Glycitein sulfate

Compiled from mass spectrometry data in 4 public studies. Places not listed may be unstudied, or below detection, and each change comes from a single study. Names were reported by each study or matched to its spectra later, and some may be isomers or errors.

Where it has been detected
- blood plasma (Mus musculus); 1 study
- blood plasma (Mus musculus with Plasmodium chabaudi); 1 study
- cecum (Mus musculus with Escherichia coli); 1 study
- cecum (Mus musculus); 1 study
- cecal contents (Mus musculus); 1 study
- colon mucosa (Mus musculus); 1 study
- mid small intestine contents (Mus musculus); 1 study
- distal small intestine contents (Mus musculus); 1 study

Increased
- amoxicillin vs vehicle, in luminal contents of the cecum of C57BL/6 mice: 56-fold (n=6)
- amoxicillin vs vehicle, in luminal contents of the colon of C57BL/6 mice: 40-fold (n=5)
- amoxicillin vs vehicle, in luminal contents of the distal small intestine of C57BL/6 mice: 4.9-fold (n=6)
- amoxicillin vs vehicle, in luminal contents of the mid small intestine of C57BL/6 mice: 9-fold (n=6)